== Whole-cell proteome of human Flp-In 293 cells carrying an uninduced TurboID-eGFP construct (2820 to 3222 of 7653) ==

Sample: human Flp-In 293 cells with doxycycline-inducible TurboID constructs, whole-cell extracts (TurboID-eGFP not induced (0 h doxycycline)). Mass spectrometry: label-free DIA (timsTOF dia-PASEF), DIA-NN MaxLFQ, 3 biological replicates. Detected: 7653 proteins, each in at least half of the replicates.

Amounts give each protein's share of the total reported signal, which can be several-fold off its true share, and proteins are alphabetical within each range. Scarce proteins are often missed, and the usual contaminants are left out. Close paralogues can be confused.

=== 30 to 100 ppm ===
AACS (Acetoacetyl-CoA synthetase); ABHD10 (Palmitoyl-protein thioesterase ABHD10, mitochondrial); ABRAXAS2 (BRISC complex subunit Abraxas 2); ACADSB (Short/branched chain specific acyl-CoA dehydrogenase, mitochondrial); ACBD7 (Acyl-CoA-binding domain-containing protein 7); ACO1 (Cytoplasmic aconitate hydratase); ACOT8 (Acyl-coenzyme A thioesterase 8); ACTR1B (Beta-centractin); ACYP1 (Acylphosphatase-1); AFG2B (ATPase family gene 2 protein homolog B); AKAP8 (A-kinase anchor protein 8); ALDH6A1 (Methylmalonate-semialdehyde/malonate-semialdehyde dehydrogenase [acylating], mitochondrial); ALG2 (Alpha-1,3/1,6-mannosyltransferase ALG2); ALKBH4 (Alpha-ketoglutarate-dependent dioxygenase alkB homolog 4); ALKBH5 (RNA demethylase ALKBH5); ANAPC1 (Anaphase-promoting complex subunit 1); ANKHD1 (Ankyrin repeat and KH domain-containing protein 1); ANKRD52 (Serine/threonine-protein phosphatase 6 regulatory ankyrin repeat subunit C); ANLN (Anillin); ANXA4 (Annexin A4); AP2A2 (AP-2 complex subunit alpha-2); ARFGEF1 (Brefeldin A-inhibited guanine nucleotide-exchange protein 1); ARID1A (AT-rich interactive domain-containing protein 1A); ASAH1 (Acid ceramidase).
ASCC1 (Activating signal cointegrator 1 complex subunit 1); ASL (Argininosuccinate lyase); ASRGL1 (Isoaspartyl peptidase/L-asparaginase); ATP5MF (ATP synthase F(0) complex subunit f, mitochondrial); ATP6V1D (V-type proton ATPase subunit D); BAZ1A (Bromodomain adjacent to zinc finger domain protein 1A); BBS4 (BBSome complex member BBS4); BCKDHA (2-oxoisovalerate dehydrogenase subunit alpha, mitochondrial); BCKDK (Branched-chain alpha-ketoacid dehydrogenase kinase); BCL7A (B-cell CLL/lymphoma 7 protein family member A); BORCS5 (BLOC-1-related complex subunit 5); BRCC3 (Lys-63-specific deubiquitinase BRCC36); BRD4 (Bromodomain-containing protein 4); BRK1 (Protein BRICK1); BSDC1 (BSD domain-containing protein 1); C9orf78 (Splicing factor C9orf78); CADPS2 (Calcium-dependent secretion activator 2); CASP9 (Caspase-9); CBFB (Core-binding factor subunit beta); CBS (Cystathionine beta-synthase); CCDC134 (Coiled-coil domain-containing protein 134); CCDC137 (Coiled-coil domain-containing protein 137); CCDC25 (Coiled-coil domain-containing protein 25); CCDC93 (Coiled-coil domain-containing protein 93).
CCNK (Cyclin-K); CCP110 (Centriolar coiled-coil protein of 110 kDa); CCS (Copper chaperone for superoxide dismutase); CD47 (Leukocyte surface antigen CD47); CDC20 (Cell division cycle protein 20 homolog); CDC25C (M-phase inducer phosphatase 3); CDC34 (Ubiquitin-conjugating enzyme E2 R1); CDK6 (Cyclin-dependent kinase 6); CDK9 (Cyclin-dependent kinase 9); CDKN2AIPNL (CDKN2AIP N-terminal-like protein); CELF2 (CUGBP Elav-like family member 2); CENPH (Centromere protein H); CFAP36 (Cilia- and flagella-associated protein 36); CHID1 (Chitinase domain-containing protein 1); CHP1 (Calcineurin B homologous protein 1); CISD1 (CDGSH iron-sulfur domain-containing protein 1); CLP1 (Polyribonucleotide 5'-hydroxyl-kinase Clp1); CNOT2 (CCR4-NOT transcription complex subunit 2); COG6 (Conserved oligomeric Golgi complex subunit 6); COG7 (Conserved oligomeric Golgi complex subunit 7); COG8 (Conserved oligomeric Golgi complex subunit 8); COMMD3 (COMM domain-containing protein 3); COMMD4 (COMM domain-containing protein 4); COMMD8 (COMM domain-containing protein 8).
COMT (Catechol O-methyltransferase); COQ8A (Atypical kinase COQ8A, mitochondrial); CPSF4 (Cleavage and polyadenylation specificity factor subunit 4); CRADD (Death domain-containing protein CRADD); CRBN (Protein cereblon); CRLF3 (Cytokine receptor-like factor 3); CROCC (Rootletin); CST3 (Cystatin-C); CTPS2 (CTP synthase 2); CTSA (Lysosomal protective protein); CWC22 (Pre-mRNA-splicing factor CWC22 homolog); CYB5B (Cytochrome b5 type B); DCAF1 (DDB1- and CUL4-associated factor 1); DCPS (m7GpppX diphosphatase); DCTN6 (Dynactin subunit 6); DENND4A (C-myc promoter-binding protein); DHCR7 (7-dehydrocholesterol reductase); DHRS7B (Dehydrogenase/reductase SDR family member 7B); DHX33 (ATP-dependent RNA helicase DHX33); DIP2B (Disco-interacting protein 2 homolog B); DNAJB2 (DnaJ homolog subfamily B member 2); DNAJB6 (DnaJ homolog subfamily B member 6); DNAJC21 (DnaJ homolog subfamily C member 21); DNAJC3 (DnaJ homolog subfamily C member 3).
DOCK7 (Dedicator of cytokinesis protein 7); DPH2 (2-(3-amino-3-carboxypropyl)histidine synthase subunit 2); EHMT2 (Histone-lysine N-methyltransferase EHMT2); EIF1AX (Eukaryotic translation initiation factor 1A, X-chromosomal); EIF2B4 (Translation initiation factor eIF2B subunit delta); EIF4A2 (Eukaryotic initiation factor 4A-II); EMC9 (ER membrane protein complex subunit 9); EP300 (Histone acetyltransferase p300); EPHA7 (Ephrin type-A receptor 7); EPHX1 (Epoxide hydrolase 1); EPS15 (Epidermal growth factor receptor substrate 15); EPS15L1 (Epidermal growth factor receptor substrate 15-like 1); ERAL1 (GTPase Era, mitochondrial); ERCC4 (DNA repair endonuclease XPF); ERO1B (ERO1-like protein beta); ETFDH (Electron transfer flavoprotein-ubiquinone oxidoreductase, mitochondrial); EXOC4 (Exocyst complex component 4); EXOC6 (Exocyst complex component 6); EZH2 (Histone-lysine N-methyltransferase EZH2); F11R (Junctional adhesion molecule A); FAIM (Fas apoptotic inhibitory molecule 1); FAM83B (Protein FAM83B); FAR2 (Fatty acyl-CoA reductase 2); FARP1 (FERM, ARHGEF and pleckstrin domain-containing protein 1).
FASTKD5 (FAST kinase domain-containing protein 5, mitochondrial); FBXO22 (F-box only protein 22); FBXO9 (F-box only protein 9); FCHO2 (F-BAR domain only protein 2); FDXR (NADPH:adrenodoxin oxidoreductase, mitochondrial); FEM1B (Protein fem-1 homolog B); FKBP15 (FK506-binding protein 15); FKBP9 (Peptidyl-prolyl cis-trans isomerase FKBP9); FKBPL (FK506-binding protein-like); FLOT2 (Flotillin-2); FOXK1 (Forkhead box protein K1); FRA10AC1 (Protein FRA10AC1); FTSJ1 (tRNA (cytidine(32)/guanosine(34)-2'-O)-methyltransferase); GADD45GIP1 (Large ribosomal subunit protein mL64); GAMT (Guanidinoacetate N-methyltransferase); GAN (Gigaxonin); GATC (Glutamyl-tRNA(Gln) amidotransferase subunit C, mitochondrial); GGA1 (ADP-ribosylation factor-binding protein GGA1); GLG1 (Golgi apparatus protein 1); GLS (Glutaminase kidney isoform, mitochondrial); GMNN (Geminin); GMPPB (Mannose-1-phosphate guanylyltransferase catalytic subunit beta); GMPR2 (GMP reductase 2); GNAI1 (Guanine nucleotide-binding protein G(i) subunit alpha-1).
GNAI2 (Guanine nucleotide-binding protein G(i) subunit alpha-2); GNB1L (Guanine nucleotide-binding protein subunit beta-like protein 1); GNPAT (Dihydroxyacetone phosphate acyltransferase); GOPC (Golgi-associated PDZ and coiled-coil motif-containing protein); GPR107 (Protein GPR107); GPS2 (G protein pathway suppressor 2); GPX1 (Glutathione peroxidase 1); GSS (Glutathione synthetase); GTF2B (Transcription initiation factor IIB); GUK1 (Guanylate kinase); H3-7 (Histone H3-7); HGH1 (Protein HGH1 homolog); HINT3 (Adenosine 5'-monophosphoramidase HINT3); HLA-C (HLA class I histocompatibility antigen, C alpha chain); HTATIP2 (Protein HTATIP2); IBA57 (Iron-sulfur cluster assembly factor IBA57, mitochondrial); IKBKG (NF-kappa-B essential modulator); INF2 (Inverted formin-2); INTS13 (Integrator complex subunit 13); IRAK1 (Interleukin-1 receptor-associated kinase 1); ISCU (Iron-sulfur cluster assembly enzyme ISCU); ISOC2 (Isochorismatase domain-containing protein 2); IST1 (IST1 homolog); ITCH (E3 ubiquitin-protein ligase Itchy homolog).
ITPK1 (Inositol-tetrakisphosphate 1-kinase); KANK1 (KN motif and ankyrin repeat domain-containing protein 1); KAT8 (Histone acetyltransferase KAT8); KLC4 (Kinesin light chain 4); KNSTRN (Small kinetochore-associated protein); KNTC1 (Kinetochore-associated protein 1); KTN1 (Kinectin); LANCL2 (LanC-like protein 2); LIG4 (DNA ligase 4); LIN28B (Protein lin-28 homolog B); LIPA (Lysosomal acid lipase/cholesteryl ester hydrolase); LSS (Lanosterol synthase); LTN1 (E3 ubiquitin-protein ligase listerin); LYRM2 (LYR motif-containing protein 2); MAP2K4 (Dual specificity mitogen-activated protein kinase kinase 4); MAP2K7 (Dual specificity mitogen-activated protein kinase kinase 7); MAP7 (Ensconsin); MAPK9 (Mitogen-activated protein kinase 9); MAPKAPK5 (MAP kinase-activated protein kinase 5); MAX (Protein max); MED1 (Mediator of RNA polymerase II transcription subunit 1); MED15 (Mediator of RNA polymerase II transcription subunit 15); MED24 (Mediator of RNA polymerase II transcription subunit 24); MEMO1 (Protein MEMO1).
METTL2B (tRNA N(3)-cytidine methyltransferase METTL2B); MLLT1 (Protein ENL); MNAT1 (CDK-activating kinase assembly factor MAT1); MOCS3 (Adenylyltransferase and sulfurtransferase MOCS3); MOV10 (Helicase MOV-10); MPHOSPH6 (M-phase phosphoprotein 6); MRFAP1L2 (MORF4 family associated protein 1 like 2); MRPL16 (Large ribosomal subunit protein uL16m); MRPL18 (Large ribosomal subunit protein uL18m); MRPL20 (Large ribosomal subunit protein bL20m); MRPL21 (Large ribosomal subunit protein bL21m); MRPL22 (Large ribosomal subunit protein uL22m); MRPL28 (Large ribosomal subunit protein bL28m); MRPL37 (Large ribosomal subunit protein mL37); MRPS16 (Small ribosomal subunit protein bS16m); MRPS25 (Small ribosomal subunit protein mS25); MRPS30 (Large ribosomal subunit protein mL65); MTFR1 (Mitochondrial fission regulator 1); MTFR2 (Mitochondrial fission regulator 2); MTHFS (5-formyltetrahydrofolate cyclo-ligase); MTMR9 (Myotubularin-related protein 9); MTOR (Serine/threonine-protein kinase mTOR); MTRR (Methionine synthase reductase); MZT1 (Mitotic-spindle organizing protein 1).
NAA20 (N-alpha-acetyltransferase 20); NCOA4 (Nuclear receptor coactivator 4); NDUFA10 (NADH dehydrogenase [ubiquinone] 1 alpha subcomplex subunit 10, mitochondrial); NDUFB4 (NADH dehydrogenase [ubiquinone] 1 beta subcomplex subunit 4); NDUFV1 (NADH dehydrogenase [ubiquinone] flavoprotein 1, mitochondrial); NECAP1 (Adaptin ear-binding coat-associated protein 1); NECAP2 (Adaptin ear-binding coat-associated protein 2); NFYB (Nuclear transcription factor Y subunit beta); NGDN (Neuroguidin); NIPSNAP2 (Protein NipSnap homolog 2); NOL8 (Nucleolar protein 8); NOPCHAP1 (NOP protein chaperone 1); NOS1AP (Carboxyl-terminal PDZ ligand of neuronal nitric oxide synthase protein); NSD1 (Histone-lysine N-methyltransferase, H3 lysine-36 specific); NSDHL (Sterol-4-alpha-carboxylate 3-dehydrogenase, decarboxylating); NSUN5 (28S rRNA (cytosine-C(5))-methyltransferase); NSUN6 (tRNA (cytosine(72)-C(5))-methyltransferase NSUN6); NUDCD1 (NudC domain-containing protein 1); NUDT16L1 (Tudor-interacting repair regulator protein); NUP210 (Nuclear pore membrane glycoprotein 210); NUP42 (Nucleoporin NUP42); OGFR (Opioid growth factor receptor); OSTF1 (Osteoclast-stimulating factor 1); OXR1 (Oxidation resistance protein 1).
PAAT (ATPase PAAT); PALLD (Palladin); PAM16 (Mitochondrial import inner membrane translocase subunit TIM16); PBRM1 (Protein polybromo-1); PCID2 (PCI domain-containing protein 2); PCK2 (Phosphoenolpyruvate carboxykinase [GTP], mitochondrial); PCYOX1L (Prenylcysteine oxidase 1-like); PDCD2 (Programmed cell death protein 2); PEX14 (Peroxisomal membrane protein PEX14); PEX5 (Peroxisomal targeting signal 1 receptor); PEX6 (Peroxisomal ATPase PEX6); PGRMC2 (Membrane-associated progesterone receptor component 2); PHC2 (Polyhomeotic-like protein 2); PHIP (PH-interacting protein); PHKB (Phosphorylase b kinase regulatory subunit beta); PIAS4 (E3 SUMO-protein ligase PIAS4); PIBF1 (Progesterone-induced-blocking factor 1); PIK3C3 (Phosphatidylinositol 3-kinase catalytic subunit type 3); PITHD1 (PITH domain-containing protein 1); PLBD2 (Putative phospholipase B-like 2); PLEC (Plectin); PNISR (Arginine/serine-rich protein PNISR); POGZ (Pogo transposable element with ZNF domain); POLA1 (DNA polymerase alpha catalytic subunit).
POLD2 (DNA polymerase delta subunit 2); POLR2G (DNA-directed RNA polymerase II subunit RPB7); POLR3C (DNA-directed RNA polymerase III subunit RPC3); POLR3D (DNA-directed RNA polymerase III subunit RPC4); POP7 (Ribonuclease P protein subunit p20); PPP2R1B (Serine/threonine-protein phosphatase 2A 65 kDa regulatory subunit A beta isoform); PPP6R1 (Serine/threonine-protein phosphatase 6 regulatory subunit 1); PREPL (Prolyl endopeptidase-like); PRKAA1 (5'-AMP-activated protein kinase catalytic subunit alpha-1); PRKAB1 (5'-AMP-activated protein kinase subunit beta-1); PRKACA (cAMP-dependent protein kinase catalytic subunit alpha); PRKRA (Interferon-inducible double-stranded RNA-dependent protein kinase activator A); PRPF39 (Pre-mRNA-processing factor 39); PTPRF (Receptor-type tyrosine-protein phosphatase F); QNG1 (Queuosine 5'-phosphate N-glycosylase/hydrolase); QRSL1 (Glutamyl-tRNA(Gln) amidotransferase subunit A, mitochondrial); QSER1 (Glutamine and serine-rich protein 1); RABEP1 (Rab GTPase-binding effector protein 1); RABGAP1 (Rab GTPase-activating protein 1); RB1 (Retinoblastoma-associated protein); RBBP6 (E3 ubiquitin-protein ligase RBBP6); RBMX2 (RNA-binding motif protein, X-linked 2); RBMXL1 (RNA binding motif protein, X-linked-like-1); RCCD1 (RCC1 domain-containing protein 1).
RETREG3 (Reticulophagy regulator 3); RFC1 (Replication factor C subunit 1); RIOX1 (Ribosomal oxygenase 1); RIPK1 (Receptor-interacting serine/threonine-protein kinase 1); RLIG1 (RNA ligase 1); RNF113A (E3 ubiquitin-protein ligase RNF113A); RNF114 (E3 ubiquitin-protein ligase RNF114); RNF14 (E3 ubiquitin-protein ligase RNF14); RNF181 (E3 ubiquitin-protein ligase RNF181); ROCK1 (Rho-associated protein kinase 1); RPE (Ribulose-phosphate 3-epimerase); RPL26L1 (Ribosomal protein uL24-like); RRP8 (Ribosomal RNA-processing protein 8); RTF1 (RNA polymerase-associated protein RTF1 homolog); RUFY1 (RUN and FYVE domain-containing protein 1); RWDD4 (RWD domain-containing protein 4); SAMD4B (Protein Smaug homolog 2); SAP30BP (SAP30-binding protein); SCAF1 (Splicing factor, arginine/serine-rich 19); SCAF11 (Protein SCAF11); SCML1 (Sex comb on midleg-like protein 1); SCOC (Short coiled-coil protein); SCRN1 (Secernin-1); SEC24B (Protein transport protein Sec24B).
SEC61B (Protein transport protein Sec61 subunit beta); SEPTIN8 (Septin-8); SGF29 (SAGA-associated factor 29); SH3BGRL2 (SH3 domain-binding glutamic acid-rich-like protein 2); SHCBP1 (SHC SH2 domain-binding protein 1); SLC12A2 (Solute carrier family 12 member 2); SLC25A5 (ADP/ATP translocase 2); SLC27A2 (Long-chain fatty acid transport protein 2); SLU7 (Pre-mRNA-splicing factor SLU7); SMAD2 (Mothers against decapentaplegic homolog 2); SMAD4 (Mothers against decapentaplegic homolog 4); SMC5 (Structural maintenance of chromosomes protein 5); SMG9 (Nonsense-mediated mRNA decay factor SMG9); SNUPN (Snurportin-1); SNX4 (Sorting nexin-4); SORT1 (Sortilin); SPAG5 (Sperm-associated antigen 5); SPTLC1 (Serine palmitoyltransferase 1); SREK1 (Splicing regulatory glutamine/lysine-rich protein 1); SRPK2 (SRSF protein kinase 2); SRPRA (Signal recognition particle receptor subunit alpha); SSU72 (RNA polymerase II subunit A C-terminal domain phosphatase SSU72); STAMBP (STAM-binding protein); STEAP3 (Metalloreductase STEAP3).
STK24 (Serine/threonine-protein kinase 24); STRN4 (Striatin-4); STX10 (Syntaxin-10); STXBP1 (Syntaxin-binding protein 1); SUZ12 (Polycomb protein SUZ12); TACC1 (Transforming acidic coiled-coil-containing protein 1); TAF10 (Transcription initiation factor TFIID subunit 10); TAF2 (Transcription initiation factor TFIID subunit 2); TARBP1 (tRNA (guanosine(18)-2'-O)-methyltransferase TARBP1); TARBP2 (RISC-loading complex subunit TARBP2); TARS2 (Threonine--tRNA ligase, mitochondrial); TAX1BP1 (Tax1-binding protein 1); TBC1D10B (TBC1 domain family member 10B); TDP1 (Tyrosyl-DNA phosphodiesterase 1); TECR (Very-long-chain enoyl-CoA reductase); TELO2 (Telomere length regulation protein TEL2 homolog); TFB1M (Dimethyladenosine transferase 1, mitochondrial); THG1L (Probable tRNA(His) guanylyltransferase); THYN1 (Thymocyte nuclear protein 1); TLK2 (Serine/threonine-protein kinase tousled-like 2); TM9SF3 (Transmembrane 9 superfamily member 3); TMEM115 (Transmembrane protein 115); TOMM40 (Mitochondrial import receptor subunit TOM40 homolog); TOX4 (TOX high mobility group box family member 4).
TRIM26 (Tripartite motif-containing protein 26); TSR3 (18S rRNA aminocarboxypropyltransferase); TTC27 (Tetratricopeptide repeat protein 27); TTC33 (Tetratricopeptide repeat protein 33); TUBGCP4 (Gamma-tubulin complex component 4); UAP1L1 (UDP-N-acetylhexosamine pyrophosphorylase-like protein 1); UBE2B (Ubiquitin-conjugating enzyme E2 B); UBE2R2 (Ubiquitin-conjugating enzyme E2 R2); UBE4A (Ubiquitin conjugation factor E4 A); UBL7 (Ubiquitin-like protein 7); UNC119B (Protein unc-119 homolog B); UNG (Uracil-DNA glycosylase); URB1 (Nucleolar pre-ribosomal-associated protein 1); USF2 (Upstream stimulatory factor 2); USP8 (Ubiquitin carboxyl-terminal hydrolase 8); UTP25 (U3 small nucleolar RNA-associated protein 25 homolog); UTRN (Utrophin); VAPA (Vesicle-associated membrane protein-associated protein A); VPS33A (Vacuolar protein sorting-associated protein 33A); VPS37B (Vacuolar protein sorting-associated protein 37B); VPS52 (Vacuolar protein sorting-associated protein 52 homolog); VPS53 (Vacuolar protein sorting-associated protein 53 homolog); WASHC4 (WASH complex subunit 4); WDHD1 (WD repeat and HMG-box DNA-binding protein 1).
WDR33 (pre-mRNA 3' end processing protein WDR33); WDR45B (WD repeat domain phosphoinositide-interacting protein 3); WDR7 (WD repeat-containing protein 7); WRAP53 (Telomerase Cajal body protein 1); XPO4 (Exportin-4); XRCC3 (DNA repair protein XRCC3); YAP1 (Transcriptional coactivator YAP1); YJU2 (Splicing factor YJU2); YTHDC1 (YTH domain-containing protein 1); ZC3H13 (Zinc finger CCCH domain-containing protein 13); ZC3H18 (Zinc finger CCCH domain-containing protein 18); ZC3H4 (Zinc finger CCCH domain-containing protein 4); ZCCHC8 (Zinc finger CCHC domain-containing protein 8); ZMYM1 (Zinc finger MYM-type protein 1); ZMYM4 (Zinc finger MYM-type protein 4); ZNF148 (Zinc finger protein 148); ZNF574 (Zinc finger protein 574); ZNF638 (Zinc finger protein 638); ZNF706 (Zinc finger protein 706).